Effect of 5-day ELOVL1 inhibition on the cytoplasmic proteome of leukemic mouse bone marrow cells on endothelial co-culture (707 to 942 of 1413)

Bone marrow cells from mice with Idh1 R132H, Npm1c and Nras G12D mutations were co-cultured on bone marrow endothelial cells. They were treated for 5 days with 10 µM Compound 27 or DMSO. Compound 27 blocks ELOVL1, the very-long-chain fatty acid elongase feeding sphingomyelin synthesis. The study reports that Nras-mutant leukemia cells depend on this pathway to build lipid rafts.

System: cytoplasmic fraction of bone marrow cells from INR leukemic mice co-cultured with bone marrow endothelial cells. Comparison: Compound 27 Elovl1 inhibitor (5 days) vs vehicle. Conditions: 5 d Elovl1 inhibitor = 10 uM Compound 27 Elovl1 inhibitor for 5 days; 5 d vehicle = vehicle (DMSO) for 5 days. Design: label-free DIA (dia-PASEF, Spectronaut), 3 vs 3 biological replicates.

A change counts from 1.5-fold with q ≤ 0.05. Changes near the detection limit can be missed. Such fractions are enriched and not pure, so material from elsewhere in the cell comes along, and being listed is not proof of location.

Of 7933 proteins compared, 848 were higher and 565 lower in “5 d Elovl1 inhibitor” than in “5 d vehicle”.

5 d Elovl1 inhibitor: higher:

| symbol | protein name | factor | same direction in |
| --- | --- | --- | --- |
| Naa40 | N-alpha-acetyltransferase 40 | 1.9x | 3/3 |
| Itga7 | Integrin alpha-7 | 1.9x | 3/3 |
| Yes1 | Tyrosine-protein kinase Yes | 1.9x | 3/3 |
| Tpbg | Trophoblast glycoprotein | 1.9x | 3/3 |
| Tnfaip2 | Tumor necrosis factor alpha-induced protein 2 | 1.9x | 3/3 |
| Mpdu1 | Mannose-P-dolichol utilization defect 1 protein | 1.9x | 3/3 |
| Epn2 | Epsin-2 | 1.9x | 3/3 |
| Arhgap5 | Rho GTPase-activating protein 5 | 1.9x | 3/3 |
| Rassf8 | Ras association domain-containing protein 8 | 1.9x | 3/3 |
| Cdc42ep1 | Cdc42 effector protein 1 | 1.9x | 3/3 |
| Lamp2 | Lysosome-associated membrane glycoprotein 2 | 1.9x | 3/3 |
| Itm2c | Integral membrane protein 2C | 1.9x | 3/3 |
| Impact | Protein IMPACT | 1.9x | 3/3 |
| Xylt2 | Xylosyltransferase 2 | 1.9x | 3/3 |
| Tspan3 | Tetraspanin-3 | 1.9x | 3/3 |
| Pgam2 | Phosphoglycerate mutase 2 | 1.9x | 3/3 |
| Cln5 | Bis(monoacylglycero)phosphate synthase CLN5 | 1.9x | 3/3 |
| Emc10 | ER membrane protein complex subunit 10 | 1.9x | 3/3 |
| Serpinh1 | Serpin H1 | 1.9x | 3/3 |
| Cndp2 | Cytosolic non-specific dipeptidase | 1.9x | 3/3 |
| Irgm1 | Immunity-related GTPase family M protein 1 | 1.9x | 3/3 |
| F7 | Coagulation factor VII | 1.9x | 3/3 |
| Igfbp7 | Insulin-like growth factor-binding protein 7 | 1.9x | 3/3 |
| Trex1 | Three-prime repair exonuclease 1 | 1.9x | 3/3 |
| Snap47 | Synaptosomal-associated protein 47 | 1.9x | 3/3 |
| Sec14l1 | SEC14-like protein 1 | 1.9x | 3/3 |
| Pld4 | 5'-3' exonuclease PLD4 | 1.9x | 3/3 |
| Trim30a | Tripartite motif-containing protein 30A | 1.9x | 3/3 |
| Cavin1 | Caveolae-associated protein 1 | 1.9x | 3/3 |
| Stap1 | Signal-transducing adaptor protein 1 | 1.9x | 3/3 |
| Hpse | Heparanase | 1.9x | 3/3 |
| Cav1 | Caveolin-1 | 1.9x | 3/3 |
| Cst3 | Cystatin-C | 1.9x | 3/3 |
| P4ha2 | Prolyl 4-hydroxylase subunit alpha-2 | 1.9x | 3/3 |
| Snx18 | Sorting nexin-18 | 1.9x | 3/3 |
| Tmem106c | Transmembrane protein 106C | 1.9x | 3/3 |
| Optn | Optineurin | 1.9x | 3/3 |
| Tgfbr2 | TGF-beta receptor type-2 | 1.9x | 3/3 |
| Tfe3 | Transcription factor E3 | 1.9x | 3/3 |
| Chka | Choline kinase alpha | 1.9x | 3/3 |
| Ace | Angiotensin-converting enzyme | 1.9x | 3/3 |
| Malt1 | Mucosa-associated lymphoid tissue lymphoma translocation protein 1 homolog | 1.9x | 3/3 |
| Il4i1 | L-amino-acid oxidase | 1.9x | 3/3 |
| Col8a1 | Collagen alpha-1(VIII) chain | 1.9x | 3/3 |
| Myof | Myoferlin | 1.9x | 3/3 |
| Dennd1b | DENN domain-containing protein 1B | 1.9x | 3/3 |
| Soat1 | Sterol O-acyltransferase 1 | 1.9x | 3/3 |
| Lnpep | Leucyl-cystinyl aminopeptidase | 1.9x | 3/3 |
| Ndufa8 | NADH dehydrogenase [ubiquinone] 1 alpha subcomplex subunit 8 | 1.9x | 3/3 |
| Antxr2 | Anthrax toxin receptor 2 | 1.9x | 3/3 |
| Uaca | Uveal autoantigen with coiled-coil domains and ankyrin repeats | 1.9x | 3/3 |
| Mob3c | MOB kinase activator 3C | 1.9x | 3/3 |
| Sox17 | Transcription factor SOX-17 | 1.9x | 3/3 |
| Ctnnb1 | Catenin beta-1 | 1.9x | 3/3 |
| Nhlrc3 | NHL repeat-containing protein 3 | 1.9x | 3/3 |
| Irgm2 | Immunity-related GTPase family M protein 2 | 1.9x | 3/3 |
| Bst1 | ADP-ribosyl cyclase/cyclic ADP-ribose hydrolase 2 | 1.8x | 3/3 |
| Cyria | CYFIP-related Rac1 interactor A | 1.8x | 3/3 |
| Slfn8 | Schlafen family member 8 | 1.8x | 3/3 |
| Gbp5 | Guanylate-binding protein 5 | 1.8x | 3/3 |
| Abcc1 | Multidrug resistance-associated protein 1 | 1.8x | 3/3 |
| Arl5c | ADP-ribosylation factor-like protein 5C | 1.8x | 3/3 |
| Cmpk2 | UMP-CMP kinase 2, mitochondrial | 1.8x | 3/3 |
| Prcp | Lysosomal Pro-X carboxypeptidase | 1.8x | 3/3 |
| Erlin2 | Erlin-2 | 1.8x | 3/3 |
| Wdr53 | WD repeat-containing protein 53 | 1.8x | 3/3 |
| Hcls1 | Hematopoietic lineage cell-specific protein | 1.8x | 3/3 |
| Apbb1ip | Amyloid beta A4 precursor protein-binding family B member 1-interacting protein | 1.8x | 3/3 |
| Capg | Macrophage-capping protein | 1.8x | 3/3 |
| Ctsz | Cathepsin Z | 1.8x | 3/3 |
| Cd200r5 | Cell surface glycoprotein CD200 receptor 5 | 1.8x | 3/3 |
| Tmf1 | TATA element modulatory factor | 1.8x | 3/3 |
| Ccdc47 | PAT complex subunit CCDC47 | 1.8x | 3/3 |
| Trps1 | Zinc finger transcription factor Trps1 | 1.8x | 3/3 |
| Ctnna1 | Catenin alpha-1 | 1.8x | 3/3 |
| Blvrb | Flavin reductase (NADPH) | 1.8x | 3/3 |
| Mitf | Microphthalmia-associated transcription factor | 1.8x | 3/3 |
| Cdc42bpb | Serine/threonine-protein kinase MRCK beta | 1.8x | 3/3 |
| Ergic2 | Endoplasmic reticulum-Golgi intermediate compartment protein 2 | 1.8x | 3/3 |
| Ankrd40 | Ankyrin repeat domain-containing protein 40 | 1.8x | 3/3 |
| Tulp4 | Tubby-related protein 4 | 1.8x | 3/3 |
| Stim2 | Stromal interaction molecule 2 | 1.8x | 3/3 |
| Lgmn | Legumain | 1.8x | 3/3 |
| Tjp1 | Tight junction protein 1 | 1.8x | 3/3 |
| Pigt | GPI-anchor transamidase component PIGT | 1.8x | 3/3 |
| Itprid2 | Protein ITPRID2 | 1.8x | 3/3 |
| Mbd1 | Methyl-CpG-binding domain protein 1 | 1.8x | 3/3 |
| Gosr2 | Golgi SNAP receptor complex member 2 | 1.8x | 3/3 |
| Ppm1h | Protein phosphatase 1H | 1.8x | 3/3 |
| Degs1 | Sphingolipid delta(4)-desaturase DES1 | 1.8x | 3/3 |
| Eepd1 | Endonuclease/exonuclease/phosphatase family domain-containing protein 1 | 1.8x | 3/3 |
| Nfatc2 | Nuclear factor of activated T-cells, cytoplasmic 2 | 1.8x | 3/3 |
| Zmpste24 | CAAX prenyl protease 1 homolog | 1.8x | 3/3 |
| Tmem183 | Transmembrane protein 183 | 1.8x | 3/3 |
| Fyn | Tyrosine-protein kinase Fyn | 1.8x | 3/3 |
| Abca1 | Phospholipid-transporting ATPase ABCA1 | 1.8x | 3/3 |
| Rtn3 | Reticulon-3 | 1.8x | 3/3 |
| Endod1 | Endonuclease domain-containing 1 protein | 1.8x | 3/3 |
| Aplp2 | Amyloid beta precursor like protein 2 | 1.8x | 3/3 |
| Grap | GRB2-related adapter protein | 1.8x | 3/3 |
| Adam15 | Disintegrin and metalloproteinase domain-containing protein 15 | 1.8x | 3/3 |
| Znf131 | Zinc finger protein 131 | 1.8x | 3/3 |
| Nfam1 | NFAT activation molecule 1 | 1.8x | 3/3 |
| Cd300lf | CMRF35-like molecule 1 | 1.8x | 3/3 |
| Loxl4 | Lysyl oxidase homolog 4 | 1.8x | 3/3 |
| Rap1gap2 | Rap1 GTPase-activating protein 2 | 1.8x | 3/3 |
| Tmem14c | Transmembrane protein 14C | 1.8x | 3/3 |
| Lair1 | Leukocyte-associated immunoglobulin-like receptor 1 | 1.8x | 3/3 |
| Tek | Angiopoietin-1 receptor | 1.8x | 3/3 |
| Aoah | Acyloxyacyl hydrolase | 1.8x | 3/3 |
| Dnase2 | Deoxyribonuclease-2-alpha | 1.8x | 3/3 |
| Alb | Albumin | 1.8x | 3/3 |
| Slc12a2 | Solute carrier family 12 member 2 | 1.8x | 3/3 |
| Raet1b | Retinoic acid early-inducible protein 1-beta | 1.8x | 3/3 |
| Dtx2 | Probable E3 ubiquitin-protein ligase DTX2 | 1.8x | 3/3 |
| Slc43a2 | Large neutral amino acids transporter small subunit 4 | 1.8x | 3/3 |
| Tmem19 | Transmembrane protein 19 | 1.8x | 3/3 |
| Tor1b | Torsin-1B | 1.8x | 3/3 |

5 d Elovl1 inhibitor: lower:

| gene | description | factor | same direction in |
| --- | --- | --- | --- |
| Fhip1b | FHF complex subunit HOOK-interacting protein 1B | 1.6x | 3/3 |
| Sf3b2 | Splicing factor 3B subunit 2 | 1.6x | 3/3 |
| Senp6 | Sentrin-specific protease 6 | 1.6x | 3/3 |
| Tcp11l2 | T-complex protein 11-like protein 2 | 1.6x | 3/3 |
| Mpnd | MPN domain-containing protein | 1.6x | 3/3 |
| Sap130 | Histone deacetylase complex subunit SAP130 | 1.6x | 3/3 |
| Tars3 | Threonine--tRNA ligase 2, cytoplasmic | 1.6x | 3/3 |
| Tifab | TRAF-interacting protein with FHA domain-containing protein B | 1.6x | 3/3 |
| Fanca | Fanconi anemia group A protein homolog | 1.6x | 3/3 |
| C1d | Nuclear nucleic acid-binding protein C1D | 1.6x | 3/3 |
| Nudt4 | Diphosphoinositol polyphosphate phosphohydrolase 2 | 1.6x | 3/3 |
| Tmem119 | Transmembrane protein 119 | 1.6x | 3/3 |
| Eeig2 | EEIG family member 2 | 1.6x | 3/3 |
| Recql5 | ATP-dependent DNA helicase Q5 | 1.6x | 3/3 |
| Ifrd2 | Interferon-related developmental regulator 2 | 1.6x | 3/3 |
| Adss1 | Adenylosuccinate synthetase isozyme 1 | 1.6x | 3/3 |
| Rsl1d1 | Ribosomal L1 domain-containing protein 1 | 1.6x | 3/3 |
| Iars2 | Isoleucine--tRNA ligase, mitochondrial | 1.6x | 3/3 |
| Ipcef1 | Interactor protein for cytohesin exchange factors 1 | 1.6x | 3/3 |
| Trerf1 | Transcriptional-regulating factor 1 | 1.6x | 3/3 |
| Ubash3a | Ubiquitin-associated and SH3 domain-containing protein A | 1.6x | 3/3 |
| Gpatch4 | G patch domain-containing protein 4 | 1.6x | 3/3 |
| Exosc4 | Exosome complex component RRP41 | 1.6x | 3/3 |
| Nono | Non-POU domain-containing octamer-binding protein | 1.6x | 3/3 |
| Ccnt1 | Cyclin-T1 | 1.6x | 3/3 |
| Ints3 | Integrator complex subunit 3 | 1.6x | 3/3 |
| Senp2 | Sentrin-specific protease 2 | 1.6x | 3/3 |
| Txnl4b | Thioredoxin-like protein 4B | 1.6x | 3/3 |
| Hip1r | Huntingtin-interacting protein 1-related protein | 1.6x | 3/3 |
| Bod1 | Biorientation of chromosomes in cell division protein 1 | 1.6x | 3/3 |
| Khnyn | Protein KHNYN | 1.6x | 3/3 |
| Cwf19l1 | CWF19-like protein 1 | 1.6x | 3/3 |
| Haao | 3-hydroxyanthranilate 3,4-dioxygenase | 1.6x | 3/3 |
| Sf1 | Splicing factor 1 | 1.6x | 3/3 |
| Tex10 | Testis-expressed protein 10 | 1.6x | 3/3 |
| Rif1 | Telomere-associated protein RIF1 | 1.6x | 3/3 |
| Arhgap15 | Rho GTPase-activating protein 15 | 1.6x | 3/3 |
| Ogg1 | N-glycosylase/DNA lyase | 1.6x | 3/3 |
| Dpy30 | Protein dpy-30 homolog | 1.6x | 3/3 |
| Stard10 | START domain-containing protein 10 | 1.6x | 3/3 |
| Me2 | NAD-dependent malic enzyme, mitochondrial | 1.6x | 3/3 |
| Mettl18 | Histidine protein methyltransferase 1 homolog | 1.6x | 3/3 |
| Sipa1l1 | Signal-induced proliferation-associated 1-like protein 1 | 1.6x | 3/3 |
| Hmgb1 | High mobility group protein B1 | 1.6x | 3/3 |
| Pus7 | Pseudouridylate synthase 7 homolog | 1.6x | 3/3 |
| Znf608 | Zinc finger protein 608 | 1.6x | 3/3 |
| Anp32e | Acidic leucine-rich nuclear phosphoprotein 32 family member E | 1.6x | 3/3 |
| Utp3 | Something about silencing protein 10 | 1.6x | 3/3 |
| Ramac | RNA guanine-N7 methyltransferase activating subunit | 1.6x | 3/3 |
| Ing3 | Inhibitor of growth protein 3 | 1.6x | 3/3 |
| Lancl1 | Glutathione S-transferase LANCL1 | 1.6x | 3/3 |
| Myl6b | Myosin light chain 6B | 1.6x | 3/3 |
| Ethe1 | Persulfide dioxygenase ETHE1, mitochondrial | 1.6x | 3/3 |
| Nuak2 | NUAK family SNF1-like kinase 2 | 1.6x | 3/3 |
| Hint2 | Adenosine 5'-monophosphoramidase HINT2 | 1.6x | 3/3 |
| Grpel2 | GrpE protein homolog 2, mitochondrial | 1.6x | 3/3 |
| Poldip3 | Polymerase delta-interacting protein 3 | 1.6x | 3/3 |
| Irf2bp2 | Interferon regulatory factor 2-binding protein 2 | 1.6x | 3/3 |
| Ints2 | Integrator complex subunit 2 | 1.6x | 3/3 |
| Rbmx2 | RNA-binding motif protein, X-linked 2 | 1.6x | 3/3 |
| Fam221a | Protein FAM221A | 1.6x | 3/3 |
| Eloa | Elongin-A | 1.6x | 3/3 |
| Tceanc2 | Transcription elongation factor A N-terminal and central domain-containing protein 2 | 1.6x | 3/3 |
| Kdm3a | Lysine-specific demethylase 3A | 1.6x | 3/3 |
| Rnmt | mRNA cap guanine-N(7) methyltransferase | 1.6x | 3/3 |
| Kdm6a | Lysine-specific demethylase 6A | 1.6x | 3/3 |
| Brms1 | Breast cancer metastasis-suppressor 1 homolog | 1.6x | 3/3 |
| Proser1 | Proline and serine-rich protein 1 | 1.6x | 3/3 |
| Ddx50 | ATP-dependent RNA helicase DDX50 | 1.6x | 3/3 |
| Scaf4 | SR-related and CTD-associated factor 4 | 1.6x | 3/3 |
| Phf6 | PHD finger protein 6 | 1.6x | 3/3 |
| Phf12 | PHD finger protein 12 | 1.6x | 3/3 |
| Poli | DNA polymerase iota | 1.6x | 3/3 |
| Dnajc17 | DnaJ homolog subfamily C member 17 | 1.6x | 3/3 |
| Wwp2 | NEDD4-like E3 ubiquitin-protein ligase WWP2 | 1.6x | 3/3 |
| Dennd11 | DENN domain-containing protein 11 | 1.6x | 2/2 |
| Sucla2 | Succinate--CoA ligase [ADP-forming] subunit beta, mitochondrial | 1.6x | 3/3 |
| Exosc2 | Exosome complex component RRP4 | 1.6x | 3/3 |
| Kdm1b | Lysine-specific histone demethylase 1B | 1.6x | 3/3 |
| Ythdc1 | YTH domain-containing protein 1 | 1.6x | 3/3 |
| Mcrip2 | MAPK regulated corepressor interacting protein 2 | 1.6x | 3/3 |
| Plaat3 | Phospholipase A and acyltransferase 3 | 1.6x | 3/3 |
| Helb | DNA helicase B | 1.6x | 3/3 |
| Rexo1 | RNA exonuclease 1 homolog | 1.6x | 3/3 |
| Kdm3b | Lysine-specific demethylase 3B | 1.6x | 3/3 |
| Sf3b1 | Splicing factor 3B subunit 1 | 1.6x | 3/3 |
| Fn3krp | Ketosamine-3-kinase | 1.6x | 3/3 |
| Mcm9 | DNA helicase MCM9 | 1.6x | 3/3 |
| Pkib | cAMP-dependent protein kinase inhibitor beta | 1.6x | 3/3 |
| Mib2 | E3 ubiquitin-protein ligase MIB2 | 1.6x | 3/3 |
| Myb | Transcriptional activator Myb | 1.6x | 3/3 |
| Snrpc | U1 small nuclear ribonucleoprotein C | 1.6x | 3/3 |
| Rbm19 | Probable RNA-binding protein 19 | 1.6x | 3/3 |
| Il17ra | Interleukin-17 receptor A | 1.6x | 3/3 |
| Nelfcd | Negative elongation factor D | 1.6x | 3/3 |
| Polr1g | DNA-directed RNA polymerase I subunit RPA34 | 1.6x | 3/3 |
| Prpf6 | Pre-mRNA-processing factor 6 | 1.6x | 3/3 |
| Tasp1 | Threonine aspartase 1 | 1.6x | 3/3 |
| Smndc1 | Survival of motor neuron-related-splicing factor 30 | 1.6x | 3/3 |
| Rpia | Ribose-5-phosphate isomerase | 1.6x | 3/3 |
| Nelfa | Negative elongation factor A | 1.6x | 3/3 |
| Hnrnpd | Heterogeneous nuclear ribonucleoprotein D0 | 1.6x | 3/3 |
| Clec12a | C-type lectin domain family 12 member A | 1.6x | 3/3 |
| Pnpla2 | Patatin-like phospholipase domain-containing protein 2 | 1.6x | 3/3 |
| Mak16 | Protein MAK16 homolog | 1.6x | 3/3 |
| Rpusd2 | Pseudouridylate synthase RPUSD2 | 1.6x | 3/3 |
| Sf3b6 | Splicing factor 3B subunit 6 | 1.6x | 3/3 |
| Ncaph2 | Condensin-2 complex subunit H2 | 1.6x | 3/3 |
| Crat | Carnitine O-acetyltransferase | 1.6x | 3/3 |
| Nrde2 | Nuclear exosome regulator NRDE2 | 1.6x | 3/3 |
| Mlh1 | DNA mismatch repair protein Mlh1 | 1.6x | 3/3 |
| Cwf19l2 | CWF19-like protein 2 | 1.6x | 3/3 |
| Rnf220 | E3 ubiquitin-protein ligase Rnf220 | 1.5x | 3/3 |
| Hnrnpu | Heterogeneous nuclear ribonucleoprotein U | 1.5x | 3/3 |
| Rngtt | mRNA-capping enzyme | 1.5x | 3/3 |
| Sf3b4 | Splicing factor 3B subunit 4 | 1.5x | 3/3 |
| Rbm26 | RNA-binding protein 26 | 1.5x | 3/3 |
| Nusap1 | Nucleolar and spindle-associated protein 1 | 1.5x | 3/3 |